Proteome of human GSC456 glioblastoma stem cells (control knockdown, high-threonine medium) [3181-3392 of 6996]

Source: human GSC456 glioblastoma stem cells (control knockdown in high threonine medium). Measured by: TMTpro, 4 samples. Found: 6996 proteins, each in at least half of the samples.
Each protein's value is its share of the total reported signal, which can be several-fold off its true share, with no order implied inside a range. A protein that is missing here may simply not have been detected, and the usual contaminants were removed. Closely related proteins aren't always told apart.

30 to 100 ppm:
symbol,name
ACBD7,Acyl-CoA-binding domain-containing protein 7
ACTR10,Actin-related protein 10
ADPRS,ADP-ribosylhydrolase ARH3
AGPAT3,1-acyl-sn-glycerol-3-phosphate acyltransferase gamma
AIDA,"Axin interactor, dorsalization-associated protein"
ALG5,Dolichyl-phosphate beta-glucosyltransferase
ARHGEF12,Rho guanine nucleotide exchange factor 12
ARID4B,AT-rich interactive domain-containing protein 4B
ARL3,ADP-ribosylation factor-like protein 3
ARMC8,Armadillo repeat-containing protein 8
ARMH3,Armadillo-like helical domain-containing protein 3
ARVCF,Armadillo repeat protein deleted in velo-cardio-facial syndrome
ATP6AP2,Renin receptor
ATR,Serine/threonine-protein kinase ATR
BAX,Apoptosis regulator BAX
BCR,Breakpoint cluster region protein
BLOC1S2,Biogenesis of lysosome-related organelles complex 1 subunit 2
BMS1,Ribosome biogenesis protein BMS1 homolog
BORCS5,BLOC-1-related complex subunit 5
BRF1,Transcription factor IIIB 90 kDa subunit
BRIX1,Ribosome biogenesis protein BRX1 homolog
C6orf203,Mitochondrial transcription rescue factor 1
CALCOCO2,Calcium-binding and coiled-coil domain-containing protein 2
CAPN5,Calpain-5
CCDC88C,Protein Daple
CEP41,Centrosomal protein of 41 kDa
CEP55,Centrosomal protein of 55 kDa
CETN3,Centrin-3
CHMP2A,Charged multivesicular body protein 2a
CISD2,CDGSH iron-sulfur domain-containing protein 2
CLN5,Bis(monoacylglycero)phosphate synthase CLN5
COG8,Conserved oligomeric Golgi complex subunit 8
COL4A2,Collagen alpha-2(IV) chain
COX5B,"Cytochrome c oxidase subunit 5B, mitochondrial"
COX6B1,Cytochrome c oxidase subunit 6B1
CPSF4,Cleavage and polyadenylation specificity factor subunit 4
CRLF3,Cytokine receptor-like factor 3
CTDP1,RNA polymerase II subunit A C-terminal domain phosphatase
CTSA,Lysosomal protective protein
CTSL,Procathepsin L
CTTNBP2NL,CTTNBP2 N-terminal-like protein
CXorf38,Uncharacterized protein CXorf38
CYB5A,Cytochrome b5
DAG1,Dystroglycan 1
DCUN1D1,DCN1-like protein 1
DCUN1D5,DCN1-like protein 5
DCXR,L-xylulose reductase
DDX47,Probable ATP-dependent RNA helicase DDX47
DERA,Deoxyribose-phosphate aldolase
DHX8,ATP-dependent RNA helicase DHX8
DIP2C,Disco-interacting protein 2 homolog C
DYNLRB1,Dynein light chain roadblock-type 1
EAPP,E2F-associated phosphoprotein
ELOVL5,Very long chain fatty acid elongase 5
EMG1,Ribosomal RNA small subunit methyltransferase NEP1
ERCC2,General transcription and DNA repair factor IIH helicase subunit XPD
ERLEC1,Endoplasmic reticulum lectin 1
ETHE1,"Persulfide dioxygenase ETHE1, mitochondrial"
EXOSC8,Exosome complex component RRP43
FAHD1,"Oxaloacetate tautomerase FAHD1, mitochondrial"
FAM210A,Protein FAM210A
FASTKD2,"FAST kinase domain-containing protein 2, mitochondrial"
GABARAP,Gamma-aminobutyric acid receptor-associated protein
GABPA,GA-binding protein alpha chain
GAR1,H/ACA ribonucleoprotein complex subunit 1
GCLM,Glutamate--cysteine ligase regulatory subunit
GCSH,"Glycine cleavage system H protein, mitochondrial"
GEMIN2,Gem-associated protein 2
GK,Glycerol kinase
GMPPA,Mannose-1-phosphate guanylyltransferase regulatory subunit alpha
GNB4,Guanine nucleotide-binding protein subunit beta-4
GNG12,Guanine nucleotide-binding protein G(I)/G(S)/G(O) subunit gamma-12
GRK2,Beta-adrenergic receptor kinase 1
HDHD2,Haloacid dehalogenase-like hydrolase domain-containing protein 2
HMCES,Abasic site processing protein HMCES
HMG20B,SWI/SNF-related matrix-associated actin-dependent regulator of chromatin subfamily E member 1-related
HMGN5,High mobility group nucleosome-binding domain-containing protein 5
HS1BP3,HCLS1-binding protein 3
IFIT1,Antiviral innate immune response effector IFIT1
IGFBP3,Insulin-like growth factor binding protein 3 isoform b
IMPA1,Inositol monophosphatase 1
ITPK1,Inositol-tetrakisphosphate 1-kinase
IVNS1ABP,Influenza virus NS1A-binding protein
KIAA0319L,Dyslexia-associated protein KIAA0319-like protein
KIF1C,Kinesin-like protein KIF1C
KIFAP3,Kinesin-associated protein 3
KNSTRN,Small kinetochore-associated protein
LIN7C,Protein lin-7 homolog C
LMCD1,LIM and cysteine-rich domains protein 1
LNPK,Endoplasmic reticulum junction formation protein lunapark
LPIN1,Phosphatidate phosphatase LPIN1
LRCH4,Leucine-rich repeat and calponin homology domain-containing protein 4
LSM12,Protein LSM12
LZIC,Protein LZIC
MAP2K4,Dual specificity mitogen-activated protein kinase kinase 4
MAPK12,Mitogen-activated protein kinase 12
MAPK9,Mitogen-activated protein kinase 9
MCUB,"Calcium uniporter regulatory subunit MCUb, mitochondrial"
MEMO1,Protein MEMO1
METTL16,RNA N(6)-adenosine-methyltransferase METTL16
MGRN1,E3 ubiquitin-protein ligase MGRN1
MICU1,"Calcium uptake protein 1, mitochondrial"
MICU2,"Calcium uptake protein 2, mitochondrial"
MIEN1,Migration and invasion enhancer 1
MRPL16,Large ribosomal subunit protein uL16m
MRPS18B,Small ribosomal subunit protein mS40
MSH3,DNA mismatch repair protein Msh3
MT2A,Metallothionein-2
MTSS1,Protein MTSS 1
MTX2,Metaxin-2
MVP,Major vault protein
MYO1E,Unconventional myosin-Ie
NACC1,Nucleus accumbens-associated protein 1
NDC80,Kinetochore protein NDC80 homolog
NDUFA13,NADH dehydrogenase [ubiquinone] 1 alpha subcomplex subunit 13
NDUFB11,"NADH dehydrogenase [ubiquinone] 1 beta subcomplex subunit 11, mitochondrial"
NDUFB6,NADH dehydrogenase [ubiquinone] 1 beta subcomplex subunit 6
NFU1,"NFU1 iron-sulfur cluster scaffold homolog, mitochondrial"
NLE1,Notchless protein homolog 1
NOA1,Nitric oxide-associated protein 1
NOC2L,Nucleolar complex protein 2 homolog
NOP14,Nucleolar protein 14
NOP16,Nucleolar protein 16
NSMCE3,Non-structural maintenance of chromosomes element 3 homolog
NSUN5,28S rRNA (cytosine-C(5))-methyltransferase
NT5C,"5'(3')-deoxyribonucleotidase, cytosolic type"
NUBP2,Cytosolic Fe-S cluster assembly factor NUBP2
NUDT19,Acyl-coenzyme A diphosphatase NUDT19
NUP35,Nucleoporin NUP35
ORC2,Origin recognition complex subunit 2
OS9,Protein OS-9
PARP10,Poly [ADP-ribose] polymerase
PARP9,Protein mono-ADP-ribosyltransferase PARP9
PARVA,Alpha-parvin
PCBD1,Pterin-4-alpha-carbinolamine dehydratase
PDCD11,Protein RRP5 homolog
PDP1,"[Pyruvate dehydrogenase [acetyl-transferring]]-phosphatase 1, mitochondrial"
PDPK1,3-phosphoinositide-dependent protein kinase 1
PFDN1,Prefoldin subunit 1
PGGT1B,Geranylgeranyl transferase type-1 subunit beta
PHF3,PHD finger protein 3
PIH1D1,PIH1 domain-containing protein 1
PINX1,PIN2/TERF1-interacting telomerase inhibitor 1
PIPOX,Peroxisomal sarcosine oxidase
PLA2G4A,Cytosolic phospholipase A2
PLCB1,"1-phosphatidylinositol 4,5-bisphosphate phosphodiesterase beta-1"
PLGRKT,Plasminogen receptor (KT)
PLS1,Plastin-1
PNISR,Arginine/serine-rich protein PNISR
POGZ,Pogo transposable element with ZNF domain
PPIP5K2,Inositol hexakisphosphate and diphosphoinositol-pentakisphosphate kinase 2
PPOX,Protoporphyrinogen oxidase
PPP1CC,Serine/threonine-protein phosphatase PP1-gamma catalytic subunit
PSMB9,Proteasome subunit beta type-9
PSMG3,Proteasome assembly chaperone 3
PTAR1,Protein prenyltransferase alpha subunit repeat-containing protein 1
PTCD2,"Pentatricopeptide repeat-containing protein 2, mitochondrial"
PTPRG,Receptor-type tyrosine-protein phosphatase gamma
PUDP,Pseudouridine-5'-phosphatase
RAB1B,Ras-related protein Rab-1B
RAB2A,Ras-related protein Rab-2A
RALB,Ras-related protein Ral-B
RB1CC1,RB1-inducible coiled-coil protein 1
RIOK1,Serine/threonine-protein kinase RIO1
RMDN1,Regulator of microtubule dynamics protein 1
RNF14,E3 ubiquitin-protein ligase RNF14
RPP30,Ribonuclease P protein subunit p30
RRAGB,Ras-related GTP-binding protein B
RUFY2,RUN and FYVE domain-containing protein 2
SEC24A,Protein transport protein Sec24A
SEC24D,Protein transport protein Sec24D
SELENOH,Selenoprotein H
SH3GLB1,Endophilin-B1
SIL1,Nucleotide exchange factor SIL1
SLC25A24,Mitochondrial adenyl nucleotide antiporter SLC25A24
SNTB2,Beta-2-syntrophin
SNX17,Sorting nexin-17
SPG21,Maspardin
SPG7,Paraplegin
SRFBP1,Serum response factor-binding protein 1
STEEP1,STING ER exit protein
STRN4,Striatin-4
STX12,Syntaxin-12
STX8,Syntaxin-8
TBC1D2B,TBC1 domain family member 2B
TDP1,Tyrosyl-DNA phosphodiesterase 1
TIAM1,Rho guanine nucleotide exchange factor TIAM1
TIGAR,"Fructose-2,6-bisphosphatase TIGAR"
TIMELESS,Protein timeless homolog
TIMM10,Mitochondrial import inner membrane translocase subunit Tim10
TLK1,Serine/threonine-protein kinase tousled-like 1
TMEM201,Transmembrane protein 201
TMEM87A,Transmembrane protein 87A
TOX4,TOX high mobility group box family member 4
TP53RK,EKC/KEOPS complex subunit TP53RK
TPP1,Tripeptidyl-peptidase 1
TPPP,Tubulin polymerization-promoting protein
TRMT10A,tRNA methyltransferase 10 homolog A
TRMT2A,tRNA (uracil-5-)-methyltransferase homolog A
TSPAN6,Tetraspanin-6
TSR2,Pre-rRNA-processing protein TSR2 homolog
TTI1,TELO2-interacting protein 1 homolog
TTYH3,Protein tweety homolog 3
TXNDC9,Thioredoxin domain-containing protein 9
UBE2H,Ubiquitin-conjugating enzyme E2 H
UGGT2,UDP-glucose:glycoprotein glucosyltransferase 2
UQCC2,Ubiquinol-cytochrome-c reductase complex assembly factor 2
USP19,Ubiquitin carboxyl-terminal hydrolase 19
VPS36,Vacuolar protein-sorting-associated protein 36
WDR36,WD repeat-containing protein 36
WTAP,Pre-mRNA-splicing regulator WTAP
ZZEF1,Zinc finger ZZ-type and EF-hand domain-containing protein 1